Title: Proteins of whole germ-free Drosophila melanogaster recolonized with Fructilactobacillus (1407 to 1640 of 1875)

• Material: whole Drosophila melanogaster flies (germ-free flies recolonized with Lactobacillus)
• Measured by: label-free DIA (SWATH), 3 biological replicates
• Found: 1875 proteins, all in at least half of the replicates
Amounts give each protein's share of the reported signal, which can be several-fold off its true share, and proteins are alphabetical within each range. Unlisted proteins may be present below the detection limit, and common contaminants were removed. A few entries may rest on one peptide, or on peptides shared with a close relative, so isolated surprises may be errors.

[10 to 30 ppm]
• FI23916p1 (13506)
• Fibrinogen C-terminal domain-containing protein (AAF47782)
• Adenosylhomocysteinase-like 1 (AhcyL1)
• GTP:AMP phosphotransferase, mitochondrial (Ak3)
• ADH_N domain-containing protein (anon-WO0140519.33)
• Xaa-Pro aminopeptidase ApepP (ApepP)
• ADP ribosylation factor 4 (Arf4)
• AA_TRNA_LIGASE_II domain-containing protein (AspRS-m)
• ATG11 domain-containing protein (Atg17)
• HMA domain-containing protein (Atox1)
• ATP synthase subunit (ATPsynGL)
• FI08349p (BcDNA:AT30027)
• Transmembrane protein 35A (BEST:CK00246)
• Trypsin beta (betaTry)
• GH07914p (BG:DS00941.11)
• Bicaudal D-related protein homolog (BicDR)
• Bromodomain-containing protein homolog (Br140)
• SH2 domain-containing protein (by)
• Voltage-dependent calcium channel type D subunit alpha-1 (Ca-alpha1D)
• Cadherin-86C (Cad86C)
• Carbonic anhydrase (CAH1)
• Cell division cycle 5, isoform A (Cdc5)
• LD44221p (CG11005)
• Probable methylthioribulose-1-phosphate dehydratase (CG11134)
• Obg-like ATPase 1 (CG1354)
• PDZ domain-containing protein (CG17041)
• Phosphotriesterase-related protein (CG18473)
• UPF0729 protein CG18508 (CG18508)
• NFU1 iron-sulfur cluster scaffold homolog, mitochondrial (CG32500)
• Rab-GAP TBC domain-containing protein (CG3996)
• Aminopeptidase (CG5839)
• NAD(+) kinase (CG6152)
• DUF1394 domain-containing protein (CG6491)
• MFS domain-containing protein (CG8054)
• glutamyl aminopeptidase (CG8775)
• 26S proteasome non-ATPase regulatory subunit 9 (CG9588)
• ClpX-type ZB domain-containing protein (ClpX)
• CCHC-type zinc finger nucleic acid binding protein (CNBP)
• UPAR/Ly6 domain-containing protein cold (cold)
• COP9 signalosome complex subunit 4 (CSN4)
• Lipase domain-containing protein (CT41369)
• Probable cytochrome P450 12a4, mitochondrial (Cyp12a4)
• Probable cytochrome P450 12b2, mitochondrial (Cyp12b2)
• Probable cytochrome P450 313a1 (Cyp313a1)
• Probable cytochrome P450 4d21 (Cyp4d21)
• Dynactin subunit 1 (DCTN1-p150)
• Dihydroorotate dehydrogenase (quinone), mitochondrial (Dhod)
• Beta_elim_lyase domain-containing protein (Dmel\CG10184)
• Alanine--glyoxylate aminotransferase 2, mitochondrial (Dmel\CG11241)
• Sugar phosphate phosphatase (Dmel\CG11474)
• Transcription factor BTF3 (Dmel\CG11835)
• Short-chain dehydrogenase/reductase 3 (Dmel\CG13833)
• GH22266p (Dmel\CG13907)
• FI17342p1 (Dmel\CG16772)
• Fatty acyl-CoA reductase (Dmel\CG17562)
• SCP domain-containing protein (Dmel\CG17575)
• Mitochondrial potassium channel ATP-binding subunit (Dmel\CG1824)
• CRAL-TRIO domain-containing protein (Dmel\CG2663)
• WAP domain-containing protein (Dmel\CG30197)
• GLTP domain-containing protein (Dmel\CG30392)
• Uncharacterized protein, isoform A (Dmel\CG31086)
• Diacylglycerol kinase (Dmel\CG31140)
• ABC transporter domain-containing protein (Dmel\CG3164)
• HDC14388 (Dmel\CG34284)
• GH04039p (Dmel\CG3625)
• WD_REPEATS_REGION domain-containing protein (Dmel\CG3909)
• C-type lectin domain-containing protein (Dmel\CG4115)
• DUF753 domain-containing protein (Dmel\CG4377)
• ABC transporter domain-containing protein (Dmel\CG5853)
• Cation-transporting ATPase (Dmel\CG6230)
• Acyl-CoA synthetase short-chain family member 3, mitochondrial (Dmel\CG6432)
• SCP domain-containing protein (Dmel\CG6628)
• RE03989p (Dmel\CG6830)
• Uncharacterized protein, isoform B (Dmel\CG6972)
• GH14779p (Dmel\CG7054)
• GH07340p (Dmel\CG7556)
• Uncharacterized protein, isoform A (Dmel\CG7646)
• J domain-containing protein (Dmel\CG8531)
• Uncharacterized protein, isoform C (Dmel\CG8547)
• Peptidase S1 domain-containing protein (Dmel\CG8586)
• Amidase domain-containing protein (Dmel\CG8839)
• Defective proboscis extension response 5, isoform A (dpr5)
• Drosomycin (Drs)
• Distracted, isoform B (dsd)
• Ethanolamine kinase (eas)
• Eb1, isoform F (Eb1)
• Eukaryotic translation initiation factor 3 subunit D-1 (eIF3d1)
• Eukaryotic translation initiation factor 3 subunit F-1 (eIF3f1)
• Eukaryotic translation initiation factor 3 subunit M (eIF3m)
• Eukaryotic translation initiation factor 5B (eIF5B)
• Elongator complex protein 4 (Elp4)
• ER membrane protein complex subunit 4 (EMC4)
• Equilibrative nucleoside transporter 2, isoform A (Ent2)
• Flotillin-1 (Flo1)
• Flotillin-2 (Flo2)
• Flavin-containing monooxygenase (Fmo-1)
• Formin-like protein (Frl)
• GCS light chain (Gclm)
• GILT-like protein 1 (GILT1)
• HOOK_N domain-containing protein (Girdin)
• Protein kinase domain-containing protein (gish)
• Glutathione S transferase D9, isoform A (GstD9)
• 3-hydroxy-3-methylglutaryl coenzyme A synthase (Hmgs)
• Heat shock protein 23 (Hsp23)
• Chitinase-like protein Idgf1 (Idgf1)
• Ion transport peptide, isoform C (ITP)
• Importin subunit alpha (Kap-alpha3)
• Leucyl-tRNA synthetase (LeuRS)
• EG:BACN32G11.3 protein (Lrpprc2)
• Transmembrane GTPase Marf (Marf)
• Ankyrin repeat and KH domain-containing protein mask (mask)
• Uncharacterized protein (mat)
• Solute carrier family 35 member B1 homolog (meigo)
• FI19380p1 (mfas)
• Tr-type G domain-containing protein (mIF2)
• PlsC domain-containing protein (mino)
• GM03767p (mRpL12)
• GH05406p (mRpS30)
• Integrin beta-PS (mys)
• GH04942p (nahoda)
• Sodium chloride cotransporter 69, isoform E (Ncc69)
• Complex I-B14.7 (ND-B14.7)
• NADH dehydrogenase [ubiquinone] 1 alpha subcomplex assembly factor 4 (NdufAF4)
• Na_H_Exchanger domain-containing protein (Nha1)
• Lipocln_cytosolic_FA-bd_dom domain-containing protein (NLaz)
• Bifunctional methylenetetrahydrofolate dehydrogenase/cyclohydrolase, mitochondrial (Nmdmc)
• Protein no-on-transient A (nonA)
• NPC intracellular cholesterol transporter 2 homolog a (Npc2a)
• Nuclear protein localization protein 4 homolog (Npl4)
• Uncharacterized protein, isoform A (NP_649372)
• FI23714p1 (Nrd1)
• Nuclear pore complex protein Nup154 (Nup154)
• E3 SUMO-protein ligase RanBP2 (Nup358)
• Nuclear pore glycoprotein p62 (Nup62)
• Protein nervous wreck (nwk)
• Sex-regulated protein janus-B (ocn)
• Oxysterol-binding protein (Osbp)
• ABC transporter domain-containing protein (osy)
• Otopetrin-like a, isoform C (OtopLa)
• NSFL1 cofactor p47 (p47)
• Pyrroline-5-carboxylate reductase (P5cr-2)
• LD21067p (PAPLA1)
• Non-specific serine/threonine protein kinase (par-1)
• Protein peanut (pnut)
• Serine/threonine-protein phosphatase 4 catalytic subunit (Pp4-19C)
• Protein-serine/threonine phosphatase (PpD3)
• Proteasome subunit beta type-3 (Prosbeta3)
• DUF4781 domain-containing protein (pst)
• Sulfhydryl oxidase (Qsox1)
• Ras-related protein Rab7 (Rab7)
• LD44762p (Rab8)
• Ras-like protein 2 (Ras64B)
• ATP-dependent RNA helicase p62 (Rm62)
• AT13091p (rngo)
• Ribose-5-phosphate isomerase (Rpi)
• Large ribosomal subunit protein eL19 (RpL19)
• Phospholipid scramblase (scramb2)
• Succinate--CoA ligase (ScsbetaG)
• Protein SEC13 homolog (Sec13)
• Secretory 24CD, isoform C (Sec24CD)
• Sideroflexin-1-3 (Sfxn1-3)
• C-type lectin domain-containing protein (slf)
• Inactive selenide, water dikinase-like protein (Sps1)
• LP03547p (Srlp)
• Signal recognition particle 19 kDa protein (Srp19)
• Cytoplasmic dynein 1 intermediate chain (sw)
• Synaptobrevin (Syb)
• MIP05841p (Tdc2)
• CD109 antigen (Tep2)
• Mitochondrial import inner membrane translocase subunit Tim8 (Tim8)
• Transmembrane 9 superfamily member (TM9SF4)
• FI03495p (Tom70)
• AT19138p (Triap2)
• Tryptophanyl-tRNA synthetase (TrpRS-m)
• Transferrin 2 (Tsf2)
• Uracil-DNA degrading factor, isoform B (Ude)
• Hydroxymethylbilane hydrolyase [cyclizing] (Uros1)
• Tryptophan 2,3-dioxygenase (v)
• Vesicular acetylcholine transporter (VAChT)
• FI17352p1 (vari)
• Charged multivesicular body protein 5 (Vps60)
• Protein yellow (yellow-c)

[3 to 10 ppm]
• Acyl-CoA synthetase X3 (Acsx3)
• PPM-type phosphatase domain-containing protein (alph)
• Procollagen-proline 4-dioxygenase (anon-SAGE:Wang-055)
• Glyceraldehyde-3-phosphate dehydrogenase (anon-WO0140519.132)
• RNA-binding protein cabeza (caz)
• Dynein light chain 2, cytoplasmic (Cdlc2/ctp)
• Inhibitor_I29 domain-containing protein (cer)
• Transmembrane protein 120 homolog (CG32795)
• Chitin-binding type-2 domain-containing protein (Cht12)
• AMP_N domain-containing protein (Dip-C)
• RE61190p (dmCG10311)
• Protein quiver (Dmel\CG14275)
• Uncharacterized protein, isoform A (Dmel\CG16826)
• Coiled-coil domain-containing protein 47 (Dmel\CG17593)
• HDC11369 (Dmel\CG33290)
• LD35289p (Dmel\CG8003)
• PKS_ER domain-containing protein (Drat)
• Beta-galactosidase (Ect3)
• Ethanol sensitive with low memory, isoform A (elm)
• Tr-type G domain-containing protein (eRF3)
• Protein eyes shut (eys)
• Importin subunit beta (Fs(2)Ket)
• Glycogenin, isoform E (Gyg)
• Thioredoxin domain-containing protein (Jafrac2)
• Kinesin light chain (Klc)
• ATP synthase subunit d, mitochondrial (knon)
• La protein homolog (La)
• LIM and SH3 domain protein Lasp (Lasp)
• Protein kinase domain-containing protein (lic)
• Iron-sulfur cluster assembly 1 homolog, mitochondrial (MagR)
• Maltase A3 (Mal-A3)
• Menage a trois, isoform A (metro)
• Augmin complex subunit msd5 (msd5)
• Serine/threonine-protein phosphatase PP2A (mts)
• Ubiquitin-like protein NEDD8 (Nedd8)
• Transcription-associated protein 1 (Nipped-A)
• Phosphoacetylglucosamine mutase (nst)
• Putative odorant receptor 59c (Or59c)
• Phosphoenolpyruvate carboxykinase [GTP] (Pepck1)
• PIPK domain-containing protein (PIP4K)
• MIP17260p (Prip)
• Inosine-5'-monophosphate dehydrogenase (ras)
• RIC3 domain-containing protein (RIC-3)
• Ribulose-phosphate 3-epimerase (Rpe)
• Secretory 24AB, isoform A (Sec24AB)
• Signal peptidase complex subunit 2 (Spase25)
• Myosin regulatory light chain sqh (sqh)
• Signal recognition particle receptor subunit alpha homolog (SrpRalpha)
• Troponin C-akin-1 protein (Tina-1)
• DNA topoisomerase 2 (Top2)
• RNA-binding protein 8A (tsu)
• Ubiquitin-fold modifier-conjugating enzyme 1 (Ufc1)